## U2 snRNP associated SURP domain containing (U2SURP) in Chlorocebus sabaeus

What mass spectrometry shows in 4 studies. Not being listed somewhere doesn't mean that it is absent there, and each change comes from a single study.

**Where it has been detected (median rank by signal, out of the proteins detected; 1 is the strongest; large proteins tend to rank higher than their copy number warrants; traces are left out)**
Vero E6 cells: rank 580 of 5100 (2 studies, 460 to 700)
Vero E6 cells (Chlorocebus sabaeus with Severe acute respiratory syndrome coronavirus 2): rank 670 of 4400 (3 studies, 380 to 1000)
COS-7 cells: rank 1100 of 7900 (1 study)